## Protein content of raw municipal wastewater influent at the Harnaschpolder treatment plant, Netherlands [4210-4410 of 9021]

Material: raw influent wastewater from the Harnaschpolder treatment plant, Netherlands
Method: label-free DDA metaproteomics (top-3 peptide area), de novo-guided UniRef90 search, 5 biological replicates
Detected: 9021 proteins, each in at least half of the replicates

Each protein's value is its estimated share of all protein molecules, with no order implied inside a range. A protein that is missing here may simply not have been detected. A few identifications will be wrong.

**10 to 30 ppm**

| id | protein name | matched species |
| --- | --- | --- |
| A0A096KK15 | Solute-binding protein family 5 domain-containing protein |  |
| A0A099S7E4 | Elongation factor Ts |  |
| A0A1C5YTM8 | Lipoprotein lplA |  |
| A0A1H0S5R2 | Catalase |  |
| A0A1H3K8E2 | Phosphoenolpyruvate carboxykinase (ATP) |  |
| A0A1N7CGP3 | Elongation factor Tu |  |
| A0A1U9JQG0 | Calcium-binding protein |  |
| A0A1Y3CRQ5 | Putative porin |  |
| A0A1Y4AL70 | RagB/SusD family nutrient uptake outer membrane protein |  |
| A0A350ZYS4 | 60 kDa chaperonin |  |
| A0A3B9WUV5 | Large ribosomal subunit protein uL4 |  |
| A0A3D2TX82 | Leucine-rich repeat domain-containing protein |  |
| A0A3D3EIH3 | Uncharacterized protein |  |
| A0A443XNV4 | Peptidyl-prolyl cis-trans isomerase |  |
| A0A4Q0YXP4 | 2-methylisocitrate lyase |  |
| A0A4Q1A3K3 | DNA-directed RNA polymerase subunit alpha |  |
| A0A4Q1AAE5 | adenosylhomocysteine nucleosidase |  |
| A0A4Q1AHW2 | 2-methylisocitrate lyase |  |
| A0A522SA01 | Large ribosomal subunit protein bL12 |  |
| A0A5C8BNI4 | Apolipoprotein A1/A4/E domain protein |  |
| A0A653RN04 | Outer membrane porin F |  |
| A0A7G1JLA3 | NADH oxidase |  |
| A0A7L5RY95 | Co-chaperonin GroES |  |
| A0A7Y0BJG1 | 60 kDa chaperonin |  |
| A0A8C9EL21 | Actinin alpha 2 | Pavo cristatus |
| A0A8C9ELU4 | Actinin alpha 2 | Pavo cristatus |
| A0A8C9EN70 | Actinin alpha 2 | Pavo cristatus |
| A0A8D0ICG0 | Actinin alpha 2 |  |
| A0A924PZE6 | Alkyl hydroperoxide reductase C |  |
| A0A924Q0S7 | Co-chaperonin GroES |  |
| A0A927TVU1 | Small ribosomal subunit protein uS11 |  |
| A0A928AF60 | Phosphoribosylaminoimidazole-succinocarboxamide synthase |  |
| A0A928M4N7 | Pyruvate phosphate dikinase |  |
| A0A932WSW7 | Large ribosomal subunit protein bL12 |  |
| A0A946MX21 | 2-amino-3-ketobutyrate coenzyme A ligase |  |
| A0A959QTU3 | Glyceraldehyde-3-phosphate dehydrogenase |  |
| A0A963UPI1 | Glutamine synthetase |  |
| A0A9D5STE9 | Pyruvate phosphate dikinase |  |
| A0A9D5YA13 | NIF system FeS cluster assembly NifU N-terminal domain-containing protein |  |
| A0A9D9ZKH9 | Large ribosomal subunit protein uL3 |  |
| A0A9E0A6X6 | Carbonic anhydrase |  |
| A0A9E0DT97 | Pyruvate carboxylase subunit B |  |
| AACT_2970 | DUF2501 domain-containing protein | Arcobacter acticola |
| acnB | Aconitate hydratase B | Pseudomonas marincola |
| acs | Acetyl-coenzyme A synthetase | Zoogloea oleivorans |
| ACTN2 | Alpha-actinin-2 | Gallus gallus |
| ACTN2 | Alpha-actinin-2 | Homo sapiens |
| AS859_11375 | Hydrophobe/amphiphile efflux-1 family RND transporter | Aliarcobacter cryaerophilus |
| atpA | ATP synthase subunit alpha | Flavobacterium psychrophilum |
| BHF72_1332 | TonB-dependent receptor family protein | Cloacibacterium normanense |
| BHV80_18995 | SusD/RagB family nutrient-binding outer membrane lipoprotein | Phocaeicola vulgatus |
| BN509_00056 | Cell surface protein | Phocaeicola coprocola |
| canB | Carbonic anhydrase | Arcobacter ellisii |
| CCDG5_0923 | Probable zinc-binding domain-containing protein | [Clostridium] cellulosi |
| CJ673_00270 | Hydrophobe/amphiphile efflux-1 family RND transporter | Aliarcobacter cryaerophilus |
| CP963_06030 | 2-ketoisovalerate ferredoxin oxidoreductase | Arcobacter cloacae |
| CRU90_04125 | 2-ketoisovalerate ferredoxin oxidoreductase | Arcobacter cloacae |
| dhaK_1 | Dihydroxyacetone kinase subunit DhaK | Anaerobutyricum hallii |
| dnaK | Chaperone protein DnaK | Cloacibacterium normanense |
| DW043_04840 | Starch-binding associating with outer membrane | Phocaeicola vulgatus |
| DW250_01685 | TonB-dependent receptor | Segatella copri |
| DW250_13580 | TonB-dependent receptor | Segatella copri |
| DW831_20190 | Cell surface protein | Bacteroides uniformis |
| DW873_02625 | Cell surface protein | Bacteroides uniformis |
| DWW27_10060 | SusD/RagB family nutrient-binding outer membrane lipoprotein | Phocaeicola vulgatus |
| DXC13_04820 | Flagellin | Agathobacter rectalis |
| DXC80_18450 | Cell surface protein | Bacteroides uniformis |
| echA8 | Enoyl-CoA hydratase/isomerase family protein | Roseburia intestinalis |
| eno | Enolase | Carnobacterium maltaromaticum |
| ERS852420_02970 | ABC transporter substrate-binding protein | Roseburia faecis |
| ERS852462_04041 | Cell surface protein | Bacteroides uniformis |
| F7D73_08595 | DUF4988 domain-containing protein | Segatella copri |
| F7V2C2 | NADH peroxidase |  |
| F900_01724 | DUF11 domain-containing protein | Acinetobacter modestus |
| fba | Fructose-1 6-bisphosphate aldolase | Acinetobacter baumannii |
| fklB | Peptidyl-prolyl cis-trans isomerase | Aeromonas caviae |
| fusA | Elongation factor G | Pseudolactococcus piscium |
| fusA | Elongation factor G | Alkanindiges hydrocarboniclasticus |
| fusA | Elongation factor G | Azoarcus sp. |
| glyA | Serine hydroxymethyltransferase | Acinetobacter cumulans |
| groES | Co-chaperonin GroES | Pseudomonas savastanoi |
| groES | Co-chaperonin GroES | Stutzerimonas stutzeri |
| groL | Chaperonin GroEL | Pandoraea pnomenusa |
| groL | Chaperonin GroEL | Pseudoprevotella muciniphila |
| groL | Chaperonin GroEL | Crenobacter cavernae |
| HMPREF1077_01375 | Tetratricopeptide repeat protein | Parabacteroides johnsonii |
| HMPREF9332_01689 | Small ribosomal subunit protein bS1 | Alloprevotella rava |
| HMPREF9474_02741 | ABC transporter domain-containing protein | Clostridium symbiosum |
| hyaB | [Ni-Fe] hydrogenase large subunit | Aliarcobacter cryaerophilus |
| ilvC | Ketol-acid reductoisomerase (NADP(+)) | Mediterraneibacter gnavus |
| JCM15093_66 | Outer membrane protein H | Bacteroides graminisolvens |
| JEQ12_014353 | IF rod domain-containing protein | Ovis aries |
| JEQ12_014354 | IF rod domain-containing protein | Ovis aries |
| katG | Catalase-peroxidase | Acidovorax temperans |
| KK1_050644 | 50S ribosomal protein L1 | Cajanus cajan |
| KUV50_14810 | TonB-dependent receptor | Membranihabitans marinus |
| LCR_12175 | Peptidyl-prolyl cis-trans isomerase | Aeromonas enteropelogenes |
| LSO58_09690 | Aldehyde dehydrogenase family protein | Acinetobacter ursingii |
| M099_2385 | Starch-binding associating with outer membrane family protein | Phocaeicola vulgatus |
| mdh | Malate dehydrogenase | Brachymonas denitrificans |
| MM50RIKEN_20990 | Membrane protein | Vescimonas coprocola |
| mop_2 | Aldehyde oxidoreductase | Blautia wexlerae |
| N9LP39 | DUF11 domain-containing protein |  |
| napA | Nitrate reductase | Aliarcobacter thereius |
| nifJ | Pyruvate synthase | Bacteroides stercoris |
| nosZ | Nitrous-oxide reductase | Cupriavidus pauculus |
| nosZ | Nitrous-oxide reductase | Chryseobacterium salivictor |
| OA86_04200 | Membrane protein | Kaistella jeonii |
| ORM2 | Alpha-1-acid glycoprotein | Pan troglodytes |
| P27919 | Avenin | Avena sativa |
| pdxS | Pyridoxal 5'-phosphate synthase subunit PdxS | Xylanibacter ruminicola |
| pfs | Multifunctional 5'-methylthioadenosine / S-adenosylhomocysteine nucleosidase / 6-amino-6-deoxyfutalosine hydrolase | Aliarcobacter cryaerophilus |
| PKP1 | Plakophilin-1 | Homo sapiens |
| porA | Pyruvate:ferredoxin oxidoreductase alpha subunit | Arcobacter suis |
| purH_1 | Phosphoribosylaminoimidazolecarboxamide formyltransferase/IMP cyclohydrolase | Segatella baroniae |
| qmcA | FtsH protease regulator HflK | Faecalicatena contorta |
| R5EAC8 | Small ribosomal subunit protein uS11 |  |
| rhaA | L-rhamnose isomerase | Bacteroides ovatus |
| RJG51_09370 | Nickel-dependent hydrogenase large subunit | Arcobacter sp. AZ-2023 |
| RMQ68_08720 | Nickel-dependent hydrogenase large subunit | Arcobacter sp. AZ-2023 |
| rplA | Large ribosomal subunit protein uL1 | Escherichia coli |
| rplB | Large ribosomal subunit protein uL2 | Psychrobacter cryohalolentis |
| rplB | Large ribosomal subunit protein uL2 | Streptococcus phocae |
| rplD | Large ribosomal subunit protein uL4 | Candidatus Scatomonas pullistercoris |
| rplE | Large ribosomal subunit protein uL5 | Carnobacterium maltaromaticum |
| rplN | Large ribosomal subunit protein uL14 | Neisseria gonorrhoeae |
| rpoA | DNA-directed RNA polymerase subunit alpha | Albidiferax ferrireducens |
| rpoA | DNA-directed RNA polymerase subunit alpha | Cuneatibacter caecimuris |
| rpoB | DNA-directed RNA polymerase subunit beta | Verminephrobacter eiseniae |
| rpsB | Small ribosomal subunit protein uS2 | Segatella copri |
| rpsE | Small ribosomal subunit protein uS5 | Segatella copri |
| rpsK | Small ribosomal subunit protein uS11 | [Clostridium] aminophilum |
| rsfS | Ribosomal silencing factor RsfS | Arcobacter acticola |
| RVH16_01350 | Cell surface protein | Bacteroides uniformis |
| SAMN02745977_00075 | RNA recognition motif. (A.k.a. RRM RBD or RNP domain) | Brachymonas denitrificans |
| SAMN05192532_102684 | Glutamate dehydrogenase | Alteribacillus iranensis |
| secB | Protein-export protein SecB | Acinetobacter lwoffii |
| SLPI | Antileukoproteinase | Homo sapiens |
| Tci_000461 | Chaperonin CPN60-2 mitochondrial | Tanacetum cinerariifolium |
| Tpal_388 | Aldehyde-alcohol dehydrogenase | Trichococcus palustris |
| trxA_1 | Thioredoxin | Streptococcus suis |
| tuf | Elongation factor Tu | Shouchella lonarensis |
| UniRef100_UPI0004D71E1B | FKBP-type peptidyl-prolyl cis-trans isomerase |  |
| UniRef100_UPI0005F07394 | FKBP-type peptidyl-prolyl cis-trans isomerase |  |
| UniRef100_UPI00082C3251 | nickel-dependent hydrogenase large subunit |  |
| UniRef100_UPI000F684289 | DNA-directed RNA polymerase subunit alpha |  |
| UniRef100_UPI00112F7B81 | nickel-dependent hydrogenase large subunit |  |
| UniRef100_UPI0012452527 | FKBP-type peptidyl-prolyl cis-trans isomerase |  |
| UniRef100_UPI00163A9DA3 | maltoporin |  |
| UniRef100_UPI00189805DD | hypothetical protein |  |
| UniRef100_UPI00189A4329 | SusD/RagB family nutrient-binding outer membrane lipoprotein |  |
| UniRef100_UPI001922564C | cell surface protein |  |
| UniRef100_UPI00195D1236 | glutamate--ammonia ligase |  |
| UniRef100_UPI001B8BF480 | hypothetical protein |  |
| UniRef100_UPI001C08A484 | hypothetical protein |  |
| UniRef100_UPI001C2290D7 | SusD/RagB family nutrient-binding outer membrane lipoprotein |  |
| UniRef100_UPI001C3835BC | SusD/RagB family nutrient-binding outer membrane lipoprotein |  |
| UniRef100_UPI001F00572F | FKBP-type peptidyl-prolyl cis-trans isomerase |  |
| UniRef100_UPI001F318C7B | SusD/RagB family nutrient-binding outer membrane lipoprotein |  |
| UniRef100_UPI001F43FB61 | SusD/RagB family nutrient-binding outer membrane lipoprotein |  |
| UniRef100_UPI002152C10B | FKBP-type peptidyl-prolyl cis-trans isomerase |  |
| UniRef100_UPI0021B3CEE1 | nickel-dependent hydrogenase large subunit |  |
| UniRef100_UPI0021C57DE9 | FKBP-type peptidyl-prolyl cis-trans isomerase |  |
| UniRef100_UPI00233E74F8 | cell surface protein |  |
| UniRef100_UPI00233EFA4A | cell surface protein |  |
| UniRef100_UPI0024083D56 | FKBP-type peptidyl-prolyl cis-trans isomerase |  |
| UniRef100_UPI002432D780 | PL29 family lyase N-terminal domain-containing protein |  |
| UniRef100_UPI0024A82FE5 | FKBP-type peptidyl-prolyl cis-trans isomerase |  |
| UniRef100_UPI00261E323E | glutamate--ammonia ligase |  |
| UniRef100_UPI0026470FE3 | FKBP-type peptidyl-prolyl cis-trans isomerase |  |
| UniRef100_UPI002675B172 | PL29 family lyase N-terminal domain-containing protein |  |
| UniRef100_UPI0026DB0B21 | PL29 family lyase N-terminal domain-containing protein |  |
| UniRef100_UPI0027E45534 | glutamate--ammonia ligase |  |
| UniRef100_UPI00280F04ED | FKBP-type peptidyl-prolyl cis-trans isomerase |  |
| UniRef100_UPI00300E562F | FKBP-type peptidyl-prolyl cis-trans isomerase |  |
| UniRef100_UPI00300F7238 | hypothetical protein |  |
| UniRef100_UPI003084141D | glutamate--ammonia ligase |  |
| UniRef90_UPI0004886710 | nucleoside-diphosphate kinase |  |
| UniRef90_UPI00084637FA | myosin-4 |  |
| UniRef90_UPI0009A49B80 | 50S ribosomal protein L29 |  |
| UniRef90_UPI00100C0301 | phosphoribosylformylglycinamidine synthase subunit PurL |  |
| UniRef90_UPI001230ED66 | transketolase |  |
| UniRef90_UPI0012311DBC | alpha-glucan family phosphorylase |  |
| UniRef90_UPI00125F43F1 | diphosphate--fructose-6-phosphate 1-phosphotransferase |  |
| UniRef90_UPI00128E1E2F | transcription termination factor NusA |  |
| UniRef90_UPI001374C0AC | keratin |  |
| UniRef90_UPI0014617150 | M1214 N1 Fab light chain |  |
| UniRef90_UPI0015D260FE | DUF11 domain-containing protein |  |
| UniRef90_UPI00191A7AB2 | outer membrane protein transport protein |  |
| UniRef90_UPI001C08A484 | hypothetical protein |  |
| UniRef90_UPI001D0298CD | leucyl aminopeptidase |  |
| UniRef90_UPI001F1711B4 | OmpW family outer membrane protein |  |
| UniRef90_UPI0020149104 | hypothetical protein |  |
| UniRef90_UPI00216B67E9 | Angiotensin-converting enzyme 2 Immunoglobulin gamma-1 heavy chain fusion |  |
| UniRef90_UPI002492B5AA | porin Omp33-36 |  |
| UniRef90_UPI0025B73FCD | hypothetical protein |  |
| UniRef90_UPI0025D0E6EA | enoyl-CoA hydratase-related protein |  |
| UniRef90_UPI0027D28389 | flagellin |  |
| UniRef90_UPI0029A2A3B8 | major outer membrane protein |  |
| UniRef90_UPI0029A5CDDA | aldehyde dehydrogenase family protein |  |
| VIC01_00596 | SusD/RagB family nutrient-binding outer membrane lipoprotein | Phocaeicola vulgatus |